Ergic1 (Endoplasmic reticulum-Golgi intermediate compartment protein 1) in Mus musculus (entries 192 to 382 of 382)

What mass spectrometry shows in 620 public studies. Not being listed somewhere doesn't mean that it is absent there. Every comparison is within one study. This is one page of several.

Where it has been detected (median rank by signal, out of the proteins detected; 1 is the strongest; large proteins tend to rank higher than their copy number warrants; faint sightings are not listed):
* hippocampus  no. 1900 of 4700 (34 studies, middle half 1700 to 2100)
* pluripotent stem cells  no. 2400 of 7000 (1 study)
* neuroblastoma tumor  no. 2600 of 8200 (2 studies, 1800 to 3300)
* RIL-175 cells  no. 1200 of 1900 (1 study)
* RAW264.7 cells  no. 2000 of 5100 (4 studies, 1100 to 2600)
* B16-F10 cells  no. 2500 of 7400 (1 study)
* Pfa1 embryonic fibroblasts  no. 1300 of 1900 (1 study)
* N9 microglia  no. 2300 of 6300 (1 study)
* peritoneal exudate cells  no. 2000 of 4700 (1 study)
* CD4+ T cells  no. 2400 of 7100 (6 studies, 1900 to 3100)
* ML-1 cells  no. 2400 of 7000 (1 study)
* spermatocytes  no. 2500 of 7000 (1 study)
* bone marrow inflammatory monocytes  no. 2400 of 6700 (1 study)
* embryonic stem cells  no. 2200 of 5300 (19 studies, middle half 1900 to 2900)
* primary hepatocytes  no. 2100 of 4900 (2 studies, 1400 to 2800)
* corpus callosum  no. 2200 of 5100 (2 studies, 2000 to 2300)
* kidney  no. 2200 of 5100 (23 studies, middle half 1700 to 2400)
* gastrocnemius muscle  no. 2000 of 4300 (2 studies, 1900 to 2100)
* bone marrow  no. 2400 of 6200 (3 studies, 1800 to 3500)
* soleus muscle  no. 2200 of 4900 (4 studies, 1300 to 2900)
* colon (Mus musculus with Citrobacter rodentium)  no. 2100 of 4700 (1 study)
* right atrium  no. 2300 of 5500 (2 studies, 1500 to 3100)
* liver endothelial cells  no. 2000 of 4100 (1 study)
* cecum  no. 2000 of 4200 (1 study)
* T-cell blasts  no. 2000 of 4100 (1 study)
* mIMCD-3 cells  no. 2300 of 5100 (2 studies, 1500 to 3100)
* left atrium  no. 2300 of 5300 (2 studies, 1700 to 3000)
* bone marrow-derived dendritic cells  no. 1700 of 2900 (2 studies, 1500 to 1900)
* lens fiber cells  no. 1500 of 2400 (1 study)
* cortical neurons (Mus musculus with West Nile virus)  no. 2200 of 4800 (1 study)
* cortical thymic epithelial cells  no. 1700 of 2900 (1 study)
* spinal cord  no. 2400 of 5300 (2 studies, 1700 to 3000)
* tibialis anterior muscle  no. 1800 of 3000 (1 study)
* peritoneal mast cells  no. 2200 of 4700 (1 study)
* forebrain  no. 2900 of 7600 (1 study)
* intestine  no. 2900 of 7600 (3 studies, 2000 to 3700)
* small intestine  no. 2600 of 6000 (2 studies, 1600 to 3500)
* pre-B cells  no. 1900 of 3100 (1 study)
* retinal progenitor cells  no. 2300 of 4700 (1 study)
* glomerular endothelial cells  no. 2100 of 4000 (1 study)
* nucleus accumbens  no. 2500 of 5400 (1 study)
* muscle  no. 2000 of 3500 (1 study)
* lung tumor  no. 2400 of 5000 (2 studies, 1500 to 3300)
* osteoclasts  no. 2000 of 3400 (1 study)
* preosteoclasts  no. 2600 of 5600 (1 study)
* cardiomyocytes  no. 2600 of 5800 (2 studies, 1800 to 3400)
* blood progenitor cells  no. 3100 of 8300 (1 study)
* B cells  no. 2900 of 6800 (2 studies, 1900 to 3800)
* activated B cells  no. 3100 of 7800 (2 studies, 3000 to 3200)
* CD8+ T cells  no. 2900 of 6800 (9 studies, middle half 2300 to 4500)
* MH22a cells  no. 2800 of 6300 (1 study)
* calvaria  no. 2400 of 4600 (1 study)
* B16 cells  no. 2700 of 5600 (1 study)
* AML cells  no. 2700 of 5600 (1 study)
* Th17 cells  no. 2500 of 4600 (2 studies, 2000 to 3000)
* round spermatids  no. 3200 of 7000 (1 study)
* testis  no. 3300 of 7200 (5 studies, 2400 to 5700)
* right ventricle  no. 2700 of 4800 (2 studies, 2100 to 3300)
* marginal zone B cells  no. 2800 of 4900 (1 study)
* splenic marginal zone B cells  no. 2800 of 4900 (1 study)
* gastruloids  no. 2800 of 5000 (1 study)
* MutuDC cells  no. 3200 of 6400 (1 study)
* cortical GFP-negative cells  no. 2500 of 3900 (2 studies, 2000 to 3100)
* Hoxb8-derived macrophages  no. 2700 of 4300 (1 study)
* left ventricle  no. 2900 of 5100 (2 studies, 2000 to 3800)
* oocytes  no. 2800 of 4700 (2 studies, 2500 to 3200)
* blood basophils  no. 2500 of 3700 (1 study)
* heart  no. 3000 of 4800 (11 studies, middle half 2400 to 3200)
* forearm bone  no. 3400 of 6400 (1 study)
* diaphragm  no. 3500 of 6100 (1 study)
* pelvis  no. 3500 of 6100 (1 study)
* femur  no. 3600 of 6200 (1 study)
* spleen B cells  no. 3600 of 5900 (2 studies, 3500 to 3600)
* γδT17 cells  no. 3700 of 6100 (1 study)
* embryo head  no. 4100 of 7400 (1 study)
* blood myeloid cells  no. 3700 of 6000 (1 study)
* iKras PDAC cells  no. 3500 of 5100 (1 study)
* lymph node T cells  no. 4100 of 7000 (1 study)
* E0771 cells  no. 4200 of 6000 (1 study)
* hippocampal graft (Homo sapiens with Mus musculus)  no. 4900 of 7600 (1 study)

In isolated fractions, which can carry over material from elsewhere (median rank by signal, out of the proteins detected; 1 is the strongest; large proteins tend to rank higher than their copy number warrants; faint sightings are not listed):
* adipocytes, extracellular vesicles  no. 95 of 1800 (1 study)
* small intestinal epithelial cells, membranes  no. 380 of 6400 (1 study)
* lung, extracellular vesicles  no. 330 of 2600 (1 study)
* cortical neuron soma, soma  no. 500 of 5800 (1 study)
* brain, extracellular vesicles  no. 310 of 2100 (3 studies, 250 to 320)
* J774 macrophages, light membranes  no. 390 of 3100 (1 study)
* hepatic stellate cells, membranes  no. 490 of 3900 (1 study)
* MC3T3-E1 cells, matrix vesicles  no. 350 of 1600 (1 study)
* cortical neurons, membranes  no. 390 of 1900 (1 study)
* mesothelial cells, membranes  no. 770 of 6000 (1 study)
* neocortex, polysomes  no. 450 of 2000 (1 study)
* embryonic fibroblasts, membranes  no. 670 of 3700 (1 study)
* bone marrow, membranes  no. 1000 of 8500 (1 study)
* GT1-7 cells, light organelle pellet  no. 700 of 3500 (1 study)
* primary myoblasts, cytoplasm  no. 770 of 3800 (1 study)
* C2C12 cells, cytoplasm  no. 1100 of 6900 (1 study)
* neocortex, 80S ribosomes  no. 620 of 2200 (1 study)
* liver, mitochondria  no. 690 of 2700 (1 study)
* frontal cortex, synaptosomes  no. 760 of 3000 (1 study)
* pancreas, soluble fraction  no. 900 of 4000 (1 study)
* GT1-7 cells, mitochondria  no. 890 of 3400 (1 study)
* brain, pericentric heterochromatin  no. 820 of 2800 (1 study)
* gonadal white adipocytes, culture medium  no. 1300 of 6900 (1 study)
* cortical neuron neurites, neurites  no. 1200 of 4500 (1 study)
* cerebral cortex, synaptosomes  no. 1700 of 8100 (1 study)
* hippocampus, synaptosomes  no. 1700 of 8100 (1 study)
* brain microvessels, microvascular fragments  no. 1800 of 9100 (1 study)
* lung, nuclear extract  no. 1700 of 7400 (1 study)
* inferior colliculus, synaptosome-enriched P2 fraction  no. 1400 of 4700 (1 study)
* liver, cytoplasm  no. 1700 of 6600 (1 study)
* cerebral cortex, cytosol  no. 2000 of 8200 (1 study)
* kidney, nuclear extract  no. 2100 of 7200 (1 study)

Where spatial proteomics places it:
* endoplasmic reticulum and golgi apparatus  E14TG2a cells
* endoplasmic reticulum  cortical neurons

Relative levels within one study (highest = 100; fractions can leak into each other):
* left atrium 100, right atrium 75, left ventricle 27, right ventricle 18
* mesangial cells 100, podocytes 40, glomerular endothelial cells 17
* lung 100, kidney 73, spleen 26, thymus 15
* stomach 100, subcutaneous white adipose tissue 70, brain 67, lung 65, down to heart 14
* dorsal root ganglion 100, dorsal spinal cord 60, sciatic nerve 44, paw skin 42
* fractions of neural stem cells: nucleus 100, whole 76, cytosol 49
* fractions of 4T1 cells: 2800 g pellet 100, motile vesicles 80, blebbisomes 45, large extracellular vesicles 33, down to small extracellular vesicles 9

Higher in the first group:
* high-fat diet vs regular chow diet, 6 months, in aorta of Ldlr-deficient mice: 2x (n=4)
* LPS + IL-4 stimulation vs naive, in primary B cells from mouse lymph nodes, activated in culture: 2.9x (n=3)
* activated vs naive, in primary B cells from mouse lymph nodes: 2.1x (n=3)
* LPS and IL-4 (24 h) vs naive, in CD19+ B cells sorted from lymph nodes of adult C57BL/6 mice: 2x (n=3)
* anti-CD40 + IL-4 (40 h) vs naive, in B cells purified from lymph nodes of adult C57BL/6 mice: 1.6x (n=3)
* anti-IgM (40 h) vs naive, in B cells purified from lymph nodes of adult C57BL/6 mice: 2.1x (n=3)
* anti-IgM + anti-CD40 (40 h) vs naive, in B cells purified from lymph nodes of adult C57BL/6 mice: 2.2x (n=3)
* anti-IgM + anti-CD40 + IL-4 (40 h) vs naive, in B cells purified from lymph nodes of adult C57BL/6 mice: 1.7x (n=3)
* leukemia with homozygous mutant IL7R vs control pro/pre-B cells, in sorted CD45-intermediate B220-intermediate IgM-negative pro- and pre-B cell precursors from bone marrow of mice: 1.8x (n=3)
* CD3/CD28 activation for 24 h vs non-stimulated, empty vector, in primary CD4+ T cells from mice transduced with an empty vector: 1.9x (n=4)
* CD3/CD28 activation for 48 h vs non-stimulated, empty vector, in primary CD4+ T cells from mice transduced with an empty vector: 2.3x (n=4)
* CD3/CD28 stimulation for 48 h vs not stimulated, Foxk1 knockout, in CD8+ T cells from wild-type mice: 2x (n=4)
* DSS colitis day 10 vs healthy, in decellularized extracellular matrix of colon from mice: 3.6x (n=5)
* DSS colitis day 38 vs healthy, in decellularized extracellular matrix of colon from mice: 2x (n=5)
* CYLD-deficient vs wild-type, day 3 of reprogramming, in mouse embryonic fibroblasts and early iPSC colonies during reprogramming with Yamanaka factors: 1.9x (n=3)
* CYLD-deficient vs wild-type, day 4 of reprogramming, in mouse embryonic fibroblasts and early iPSC colonies during reprogramming with Yamanaka factors: 1.5x (n=3)
* 120 h vs 0 h, in mouse embryonic stem cell-derived gastruloids: 1.5x (n=3)
* 96 h vs 0 h, in mouse embryonic stem cell-derived gastruloids: 1.8x (n=3)
* Bud23 knockout (Mck-Cre) vs Cre-negative littermate control, in hearts of 26-day-old Bud23 fl/fl mice: 2.1x (n=3)
* AAV wild-type Rbm20 vs PBS, in wild-type mice, in hearts of mice: 1.4x (n=4)
* DEN-induced tumor vs nontumor tissue of DEN-treated mice, in mitochondria isolated from liver of adult C3H/HeJ mice: 2.5x (n=9)
* hepatocyte-specific Atg7 knockout vs control, in cytoplasmic fraction of livers from 3-month-old C57BL/6 mice: 1.6x
* day 21 vs day 7 of osteogenic differentiation, in matrix vesicles isolated from extracellular matrix of MC3T3-E1 mouse osteoblast cultures: 1.9x (n=3)
* E15.5 vs E14, in neocortex lysate of CD-1 mice: 1.9x (n=3)
* beta-cell Atg7 knockout vs littermate control, in islets of Langerhans from young adult mice: 1.4x (n=3)
* 24 h 2D culture of primary hepatocytes vs whole liver, in primary hepatocytes isolated from liver of adult male C57BL/6NTac mice and 2D-cultured vs liver of adult male C57BL/6NTac mice: 3.3x (n=8)
* hypoxia vs normoxia, wild type, in murine T cells: 1.5x (n=4)

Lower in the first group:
* TLR9 ligand added vs none, in wild-type B cells stimulated with anti-IgM and anti-CD40, in splenic CD23+ B cells from mice, purified and stimulated in vitro: 1.3x (n=4)
* TLR9 ligand added vs none, in Rock1 knockout B cells stimulated with anti-IgM and anti-CD40, in splenic CD23+ B cells from mice, purified and stimulated in vitro: 1.3x (n=4)
* day 3 vs day 0 of reprogramming, wild-type, in mouse embryonic fibroblasts and early iPSC colonies during reprogramming with Yamanaka factors: 2x (n=3)
* Lonp1 siRNA knockdown (48 h) vs non-targeting siRNA, in immortalized mouse embryonic fibroblasts: 1.8x (n=3)
* Clpp knockout plus Lonp1 knockdown vs control, in immortalized mouse embryonic fibroblasts: 2.1x (n=3)
* Lonp1 siRNA knockdown vs non-targeting siRNA, both in Clpp knockout cells, in immortalized mouse embryonic fibroblasts: 1.8x (n=3)
* 48 h of epiblast-like cell induction vs untreated, in mouse embryonic stem cells (E14TG2a) differentiated towards epiblast-like cells: 2.5x (n=4)
* 72 h of epiblast-like cell induction vs untreated, in mouse embryonic stem cells (E14TG2a) differentiated towards epiblast-like cells: 1.8x (n=4)
* 4 weeks high-fat diet then 4 weeks chow vs 8 weeks regular chow, in epididymal visceral white adipose tissue of mice: 1.7x (n=5)
* 48 h vs 0 h, in mouse embryonic stem cell-derived gastruloids: 1.7x (n=3)
* 4 weeks vs 1 week of age, in kidney of C57BL/6J mice: 1.8x (n=10)
* liver-specific Lonp1 knockout vs wild type, in liver of mice: 1.8x (n=3)
* long-acting glucagon analogue vs vehicle, chow diet, in liver of mice: 1.5x (n=4)
* 4F mini-oocytes (day 21) vs in vivo fully grown oocytes, in oocyte-like cells (mini-oocytes) induced in culture from mouse embryonic stem cells vs fully grown oocytes collected from ovaries of mice: 2.1x (n=3)
* monocytic MDSC vs TAM, in purified monocytic myeloid-derived suppressor cells differentiated ex vivo from bone marrow of C57BL/6 mice vs ex vivo differentiated bone marrow-derived myeloid cells of C57BL/6 mice cultured in B16F0-MCSF conditioned medium: 8.9x (n=3)
* valinomycin vs vehicle, in mouse NIH-3T3 fibroblasts: 1.5x (n=3)
* postnatal day 10 vs day 5, in oocytes isolated from mouse ovaries: 2.4x (n=6)
* IFN-γ activation vs resting, in phagosomes isolated from RAW264.7 mouse macrophages: 2x (n=3)
* smooth muscle-specific LRP1 knockout vs wild type, in superior mesenteric artery of 14-week-old mice: 1.6x (n=4)

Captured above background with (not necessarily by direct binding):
* light irradiation (100 mA) vs no light, in biotin-labeled proteins enriched from mouse cerebellum after in vivo photo-proximity labeling with GRID2 nanobody Nb381-DBF and labeling reagent 2: quantified only in light 100 mA (n=2)
* Nb381-DBF (GRID2-targeted) vs MBF-COOH photosensitizer, in biotin-labeled proteins enriched from mouse cerebellum after in vivo photo-proximity labeling with labeling reagent 2: quantified only in Nb381-DBF (n=2)
* hydroxylamine-treated vs no-hydroxylamine control, untreated cells, in acyl-biotin exchange pull-downs from immortalized mouse bone marrow-derived macrophages: quantified only in untreated HA+ (n=3)
* hydroxylamine-treated vs no-hydroxylamine control, LPS-stimulated cells, in acyl-biotin exchange pull-downs from immortalized mouse bone marrow-derived macrophages: quantified only in LPS HA+ (n=3)
* photocatalyst CAT-S labeling vs no-catalyst control, in streptavidin pull-downs of mitochondrial proximity-labeled proteins from dissociated kidney cells of healthy C57BL/6 mice: 4.6x (n=3)
* RACK2 pull-down vs beads without RACK2, in pull-downs with avidin beads from mouse liver lysate: 3.6x (n=2)

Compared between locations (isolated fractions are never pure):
* MoVes vs small EVs, in extracellular vesicles from mouse 4T1 breast cancer cells: 9.8x higher (n=3)
* MoVes vs large EVs, in extracellular vesicles from mouse 4T1 breast cancer cells: 2.1x higher (n=3)
* secretory progenitors and deep crypt secretory cells vs stem cells, in Mus musculus: 3.1x higher (n=3)
* distal vs proximal colon epithelium, in Mus musculus: 1.5x lower (n=4)
* dorsal spinal cord vs dorsal root ganglia, in Mus musculus: 1.6x lower (n=6)
* BFP-positive vs reporter-negative cells, in FACS-sorted cells from mouse embryonic stem cell-derived gastruloids: 1.7x lower (n=3)
* villi vs crypts, both pair-fed, in Mus musculus: 2x lower (n=7)
* left atrium vs left ventricle, in heart tissue of mice: 3.5x higher (n=3)
* mesangial cells vs endothelial cells, in Mus musculus: 5.8x higher (n=5)
* nucleus vs cytosol, in mouse neural stem cells: 1.8x higher (n=4)
* pDC vs cDC2, in Mus musculus: 1.7x higher (n=4)
* podocytes vs endothelial cells, in Mus musculus: 2.3x higher (n=5)
* right atrium vs right ventricle, in heart tissue of mice: 4.1x higher (n=3)
* exosomes vs parental cell lysate, in Mus musculus T-cell blasts: 2.7x higher (n=3)
* exosomes vs parental cell lysate, in Mus musculus T-cell blasts: 2.4x higher (n=3)
* tendon vs central muscle, in soleus muscle of mice, dissected into parts: 3.7x higher (n=4)
* tendon vs muscle-tendon junction, in soleus muscle of mice, dissected into parts: 2.2x higher (n=4)
* thymus vs spleen, in Mus musculus: 2x lower (n=3)